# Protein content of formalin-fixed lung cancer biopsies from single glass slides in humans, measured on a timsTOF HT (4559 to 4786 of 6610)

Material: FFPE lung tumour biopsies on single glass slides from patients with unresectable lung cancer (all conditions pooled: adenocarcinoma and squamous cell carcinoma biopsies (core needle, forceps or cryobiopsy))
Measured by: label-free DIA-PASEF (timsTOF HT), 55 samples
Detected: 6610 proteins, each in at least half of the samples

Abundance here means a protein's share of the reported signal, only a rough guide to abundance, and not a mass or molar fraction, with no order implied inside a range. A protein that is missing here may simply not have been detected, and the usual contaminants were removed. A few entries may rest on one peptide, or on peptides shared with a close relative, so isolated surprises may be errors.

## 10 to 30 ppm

| symbol | accession | description |
| --- | --- | --- |
| ABL1 | P00519 | Tyrosine-protein kinase ABL1 |
| ABRAXAS2 | Q15018 | BRISC complex subunit Abraxas 2 |
| ADH1C | P00326 | Alcohol dehydrogenase 1C |
| AHCYL2 | Q96HN2 | Adenosylhomocysteinase 3 |
| AKAP8L | Q9ULX6 | A-kinase anchor protein 8-like |
| AMACR | Q9UHK6 | Alpha-methylacyl-CoA racemase |
| ANKZF1 | Q9H8Y5 | tRNA endonuclease ANKZF1 |
| APOBEC3C | Q9NRW3 | DNA dC->dU-editing enzyme APOBEC-3C |
| APOOL | Q6UXV4 | MICOS complex subunit MIC27 |
| ARIH2 | O95376 | E3 ubiquitin-protein ligase ARIH2 |
| ARL15 | Q9NXU5 | ADP-ribosylation factor-like protein 15 |
| ASAP1 | Q9ULH1 | Arf-GAP with SH3 domain, ANK repeat and PH domain-containing protein 1 |
| ATE1 | O95260 | Arginyl-tRNA--protein transferase 1 |
| ATG9A | Q7Z3C6 | Autophagy-related protein 9A |
| ATRX | P46100 | Transcriptional regulator ATRX |
| BAG1 | Q99933 | BAG family molecular chaperone regulator 1 |
| BCR | P11274 | Breakpoint cluster region protein |
| BOD1L1 | Q8NFC6 | Biorientation of chromosomes in cell division protein 1-like 1 |
| BRD3 | Q15059 | Bromodomain-containing protein 3 |
| BTAF1 | O14981 | TATA-binding protein-associated factor 172 |
| C11orf54 | Q9H0W9 | Ester hydrolase C11orf54 |
| C1orf52 | Q8N6N3 | UPF0690 protein C1orf52 |
| C1QTNF5 | Q9BXJ0 | Complement C1q tumor necrosis factor-related protein 5 |
| CAMSAP3 | Q9P1Y5 | Calmodulin-regulated spectrin-associated protein 3 |
| CASP6 | P55212 | Caspase-6 |
| CASP7 | P55210 | Caspase-7 |
| CCDC80 | Q76M96 | Coiled-coil domain-containing protein 80 |
| CCN2 | P29279 | CCN family member 2 |
| CCNYL1 | Q8N7R7 | Cyclin-Y-like protein 1 |
| CELSR1 | Q9NYQ6 | Cadherin EGF LAG seven-pass G-type receptor 1 |
| CENPC | Q03188 | Centromere protein C |
| CERT1 | Q9Y5P4 | Ceramide transfer protein |
| CIB1 | Q99828 | Calcium and integrin-binding protein 1 |
| CIC | Q96RK0 | Protein capicua homolog |
| CILP | O75339 | Cartilage intermediate layer protein 1 |
| CLASP1 | Q7Z460 | CLIP-associating protein 1 |
| CLDN1 | O95832 | Claudin-1 |
| CLDND1 | Q9NY35 | Claudin domain-containing protein 1 |
| CNBP | P62633 | CCHC-type zinc finger nucleic acid binding protein |
| CNOT4 | O95628 | CCR4-NOT transcription complex subunit 4 |
| CPQ | Q9Y646 | Carboxypeptidase Q |
| CRMP1 | Q14194 | Dihydropyrimidinase-related protein 1 |
| CWC27 | Q6UX04 | Spliceosome-associated protein CWC27 homolog |
| CXCL17 | Q6UXB2 | C-X-C motif chemokine 17 |
| CYRIA | Q9H0Q0 | CYFIP-related Rac1 interactor A |
| DDX31 | Q9H8H2 | ATP-dependent DNA helicase DDX31 |
| DDX54 | Q8TDD1 | ATP-dependent RNA helicase DDX54 |
| DGAT1 | O75907 | Diacylglycerol O-acyltransferase 1 |
| DMAC1 | Q96GE9 | Distal membrane-arm assembly complex protein 1 |
| DNAJC5 | Q9H3Z4 | DnaJ homolog subfamily C member 5 |
| DRAP1 | Q14919 | Dr1-associated corepressor |
| EMC9 | Q9Y3B6 | ER membrane protein complex subunit 9 |
| ENPEP | Q07075 | Glutamyl aminopeptidase |
| EPHB3 | P54753 | Ephrin type-B receptor 3 |
| ESF1 | Q9H501 | ESF1 homolog |
| F3 | P13726 | Tissue factor |
| FAM120B | Q96EK7 | Constitutive coactivator of peroxisome proliferator-activated receptor gamma |
| FBXO3 | Q9UK99 | F-box only protein 3 |
| FBXO4 | Q9UKT5 | F-box only protein 4 |
| FCGR2B | P31994 | Low affinity immunoglobulin gamma Fc region receptor II-b |
| FCHO2 | Q0JRZ9 | F-BAR domain only protein 2 |
| FERMT1 | Q9BQL6 | Fermitin family homolog 1 |
| FES | P07332 | Tyrosine-protein kinase Fes/Fps |
| FOLR2 | P14207 | Folate receptor beta |
| FSTL1 | Q12841 | Follistatin-related protein 1 |
| GALNT12 | Q8IXK2 | Polypeptide N-acetylgalactosaminyltransferase 12 |
| GCC1 | Q96CN9 | GRIP and coiled-coil domain-containing protein 1 |
| GCSH | P23434 | Glycine cleavage system H protein, mitochondrial |
| GNE | Q9Y223 | Bifunctional UDP-N-acetylglucosamine 2-epimerase/N-acetylmannosamine kinase |
| GNL2 | Q13823 | Nucleolar GTP-binding protein 2 |
| GOLGA4 | Q13439 | Golgin subfamily A member 4 |
| GP9 | P14770 | Platelet glycoprotein IX |
| GPALPP1 | Q8IXQ4 | GPALPP motifs-containing protein 1 |
| GSDME | O60443 | Gasdermin-E |
| GSTA1 | P08263 | Glutathione S-transferase A1 |
| HAL | P42357 | Histidine ammonia-lyase |
| HAUS6 | Q7Z4H7 | HAUS augmin-like complex subunit 6 |
| HMGN1 | P05114 | Non-histone chromosomal protein HMG-14 |
| HSPA1L | P34931 | Heat shock 70 kDa protein 1-like |
| ICAM2 | P13598 | Intercellular adhesion molecule 2 |
| IGHV3-49 | A0A0A0MS15 | Immunoglobulin heavy variable 3-49 |
| IL17RA | Q96F46 | Interleukin-17 receptor A |
| INPP5D | Q92835 | Phosphatidylinositol 3,4,5-trisphosphate 5-phosphatase 1 |
| IQCB1 | Q15051 | IQ calmodulin-binding motif-containing protein 1 |
| ITPK1 | Q13572 | Inositol-tetrakisphosphate 1-kinase |
| ITSN2 | Q9NZM3 | Intersectin-2 |
| JADE2 | Q9NQC1 | E3 ubiquitin-protein ligase Jade-2 |
| KAT8 | Q9H7Z6 | Histone acetyltransferase KAT8 |
| KIF15 | Q9NS87 | Kinesin-like protein KIF15 |
| KLK10 | O43240 | Kallikrein-10 |
| KNOP1 | Q1ED39 | Lysine-rich nucleolar protein 1 |
| LGALSL | Q3ZCW2 | Galectin-related protein |
| LPA | P08519 | Apolipoprotein(a) |
| LRRC25 | Q8N386 | Leucine-rich repeat-containing protein 25 |
| LYRM7 | Q5U5X0 | Complex III assembly factor LYRM7 |
| MAN2B2 | Q9Y2E5 | Epididymis-specific alpha-mannosidase |
| MDN1 | Q9NU22 | Midasin |
| MEF2D | Q14814 | Myocyte-specific enhancer factor 2D |
| MGA | Q8IWI9 | MAX gene-associated protein |
| MICAL3 | Q7RTP6 | [F-actin]-monooxygenase MICAL3 |
| MICALL2 | Q8IY33 | MICAL-like protein 2 |
| MMP7 | P09237 | Matrilysin |
| MORF4L1 | Q9UBU8 | Mortality factor 4-like protein 1 |
| MRGBP | Q9NV56 | MRG/MORF4L-binding protein |
| MRPL14 | Q6P1L8 | Large ribosomal subunit protein uL14m |
| MRPL55 | Q7Z7F7 | Large ribosomal subunit protein mL55 |
| MT-ATP6 | P00846 | ATP synthase F(0) complex subunit a |
| MT-ND4 | P03905 | NADH-ubiquinone oxidoreductase chain 4 |
| MTHFS | P49914 | 5-formyltetrahydrofolate cyclo-ligase |
| MTX2 | O75431 | Metaxin-2 |
| MUC4 | Q99102 | Mucin-4 |
| NAAA | Q02083 | N-acylethanolamine-hydrolyzing acid amidase |
| NAV1 | Q8NEY1 | Neuron navigator 1 |
| NBEAL2 | Q6ZNJ1 | Neurobeachin-like protein 2 |
| NCOR1 | O75376 | Nuclear receptor corepressor 1 |
| NECTIN1 | Q15223 | Nectin-1 |
| NFATC2IP | Q8NCF5 | NFATC2-interacting protein |
| NFU1 | Q9UMS0 | NFU1 iron-sulfur cluster scaffold homolog, mitochondrial |
| NHSL2 | Q5HYW2 | NHS-like protein 2 |
| NOLC1 | Q14978 | Nucleolar and coiled-body phosphoprotein 1 |
| NR2C2 | P49116 | Nuclear receptor subfamily 2 group C member 2 |
| NSMCE3 | Q96MG7 | Non-structural maintenance of chromosomes element 3 homolog |
| NUDCD3 | Q8IVD9 | NudC domain-containing protein 3 |
| NUP188 | Q5SRE5 | Nucleoporin NUP188 |
| NUP42 | O15504 | Nucleoporin NUP42 |
| NUTF2 | P61970 | Nuclear transport factor 2 |
| OPTN | Q96CV9 | Optineurin |
| OTUD7B | Q6GQQ9 | OTU domain-containing protein 7B |
| PAK4 | O96013 | Serine/threonine-protein kinase PAK 4 |
| PDCD11 | Q14690 | Protein RRP5 homolog |
| PEA15 | Q15121 | Astrocytic phosphoprotein PEA-15 |
| PEDS1 | A5PLL7 | Plasmanylethanolamine desaturase 1 |
| PELO | Q9BRX2 | Protein pelota homolog |
| PEX19 | P40855 | Peroxisomal biogenesis factor 19 |
| PFN3 | P60673 | Profilin-3 |
| PGLYRP2 | Q96PD5 | N-acetylmuramoyl-L-alanine amidase |
| PHRF1 | Q9P1Y6 | PHD and RING finger domain-containing protein 1 |
| PIAS4 | Q8N2W9 | E3 SUMO-protein ligase PIAS4 |
| PIP4K2C | Q8TBX8 | Phosphatidylinositol 5-phosphate 4-kinase type-2 gamma |
| PKP2 | Q99959 | Plakophilin-2 |
| PLCB3 | Q01970 | 1-phosphatidylinositol 4,5-bisphosphate phosphodiesterase beta-3 |
| PLEKHF1 | Q96S99 | Pleckstrin homology domain-containing family F member 1 |
| POLE4 | Q9NR33 | DNA polymerase epsilon subunit 4 |
| POP4 | O95707 | Ribonuclease P protein subunit p29 |
| PPP6C | O00743 | Serine/threonine-protein phosphatase 6 catalytic subunit |
| PRCP | P42785 | Lysosomal Pro-X carboxypeptidase |
| PRKCI | P41743 | Protein kinase C iota type |
| PRPF39 | Q86UA1 | Pre-mRNA-processing factor 39 |
| PRRX1 | P54821 | Paired mesoderm homeobox protein 1 |
| PTDSS2 | Q9BVG9 | Phosphatidylserine synthase 2 |
| PTER | Q96BW5 | N-acetyltaurine hydrolase |
| PTP4A2 | Q12974 | Protein tyrosine phosphatase type IVA 2 |
| RAB2B | Q8WUD1 | Ras-related protein Rab-2B |
| RALGAPA2 | Q2PPJ7 | Ral GTPase-activating protein subunit alpha-2 |
| RANBP9 | Q96S59 | Ran-binding protein 9 |
| RBCK1 | Q9BYM8 | RanBP-type and C3HC4-type zinc finger-containing protein 1 |
| RBFOX2 | O43251 | RNA binding protein fox-1 homolog 2 |
| RBM19 | Q9Y4C8 | Probable RNA-binding protein 19 |
| RBMS2 | Q15434 | RNA-binding motif, single-stranded-interacting protein 2 |
| RBPJ | Q06330 | Recombining binding protein suppressor of hairless |
| RELB | Q01201 | Transcription factor RelB |
| RFC5 | P40937 | Replication factor C subunit 5 |
| RIMOC1 | A6NDU8 | RAB7A-interacting MON1-CCZ1 complex subunit 1 |
| RIOX1 | Q9H6W3 | Ribosomal oxygenase 1 |
| RLF | Q13129 | Zinc finger protein Rlf |
| RMND1 | Q9NWS8 | Required for meiotic nuclear division protein 1 homolog |
| RNASEH2B | Q5TBB1 | Ribonuclease H2 subunit B |
| RNF25 | Q96BH1 | E3 ubiquitin-protein ligase RNF25 |
| RPS6KA4 | O75676 | Ribosomal protein S6 kinase alpha-4 |
| RRM1 | P23921 | Ribonucleoside-diphosphate reductase large subunit |
| RWDD4 | Q6NW29 | RWD domain-containing protein 4 |
| SCAF1 | Q9H7N4 | Splicing factor, arginine/serine-rich 19 |
| SCARB1 | Q8WTV0 | Scavenger receptor class B member 1 |
| SCFD2 | Q8WU76 | Sec1 family domain-containing protein 2 |
| SCG2 | P13521 | Secretogranin-2 |
| SCRN3 | Q0VDG4 | Secernin-3 |
| SEC22A | Q96IW7 | Vesicle-trafficking protein SEC22a |
| SEMA4B | Q9NPR2 | Semaphorin-4B |
| SETD2 | Q9BYW2 | Histone-lysine N-methyltransferase SETD2 |
| SH2D1A | O60880 | SH2 domain-containing protein 1A |
| SH3BP4 | Q9P0V3 | SH3 domain-binding protein 4 |
| SHOC2 | Q9UQ13 | Leucine-rich repeat protein SHOC-2 |
| SIGLEC1 | Q9BZZ2 | Sialoadhesin |
| SIK3 | Q9Y2K2 | Serine/threonine-protein kinase SIK3 |
| SIPA1L3 | O60292 | Signal-induced proliferation-associated 1-like protein 3 |
| SLC4A1AP | Q9BWU0 | Kanadaptin |
| SMAD2 | Q15796 | Mothers against decapentaplegic homolog 2 |
| SMARCD1 | Q96GM5 | SWI/SNF-related matrix-associated actin-dependent regulator of chromatin subfamily D member 1 |
| SMDT1 | Q9H4I9 | Essential MCU regulator, mitochondrial |
| SMG9 | Q9H0W8 | Nonsense-mediated mRNA decay factor SMG9 |
| SNX7 | Q9UNH6 | Sorting nexin-7 |
| SOD3 | P08294 | Extracellular superoxide dismutase [Cu-Zn] |
| SPATS2 | Q86XZ4 | Spermatogenesis-associated serine-rich protein 2 |
| SPIN1 | Q9Y657 | Spindlin-1 |
| SPON1 | Q9HCB6 | Spondin-1 |
| STK11IP | Q8N1F8 | Serine/threonine-protein kinase 11-interacting protein |
| SULT2B1 | O00204 | Sulfotransferase 2B1 |
| SURF2 | Q15527 | Surfeit locus protein 2 |
| TAF5 | Q15542 | Transcription initiation factor TFIID subunit 5 |
| TAF6 | P49848 | Transcription initiation factor TFIID subunit 6 |
| TASOR | Q9UK61 | Protein TASOR |
| TBC1D10A | Q9BXI6 | TBC1 domain family member 10A |
| TBC1D10B | Q4KMP7 | TBC1 domain family member 10B |
| TBC1D4 | O60343 | TBC1 domain family member 4 |
| TCEAL4 | Q96EI5 | Transcription elongation factor A protein-like 4 |
| TDP2 | O95551 | Tyrosyl-DNA phosphodiesterase 2 |
| THNSL1 | Q8IYQ7 | Threonine synthase-like 1 |
| TLR8 | Q9NR97 | Toll-like receptor 8 |
| TMEM168 | Q9H0V1 | Transmembrane protein 168 |
| TMEM63A | O94886 | Mechanosensitive cation channel TMEM63A |
| TMEM68 | Q96MH6 | DGAT1/2-independent enzyme synthesizing storage lipids |
| TOM1L2 | Q6ZVM7 | TOM1-like protein 2 |
| TPBG | Q13641 | Trophoblast glycoprotein |
| TRAPPC2L | Q9UL33 | Trafficking protein particle complex subunit 2-like protein |
| TTC38 | Q5R3I4 | Tetratricopeptide repeat protein 38 |
| USP40 | Q9NVE5 | Ubiquitin carboxyl-terminal hydrolase 40 |
| VPS50 | Q96JG6 | Syndetin |
| VPS72 | Q15906 | Vacuolar protein sorting-associated protein 72 homolog |
| WDR45 | Q9Y484 | WD repeat domain phosphoinositide-interacting protein 4 |
| WDR48 | Q8TAF3 | WD repeat-containing protein 48 |
| WIZ | O95785 | Protein Wiz |
| XPA | P23025 | DNA repair protein complementing XP-A cells |
| ZFYVE16 | Q7Z3T8 | Zinc finger FYVE domain-containing protein 16 |
| ZFYVE19 | Q96K21 | Abscission/NoCut checkpoint regulator |
| ZMPSTE24 | O75844 | CAAX prenyl protease 1 homolog |
| ZNF598 | Q86UK7 | E3 ubiquitin-protein ligase ZNF598 |
| ZRANB2 | O95218 | Zinc finger Ran-binding domain-containing protein 2 |
| ZSWIM9 | Q86XI8 | Uncharacterized protein ZSWIM9 |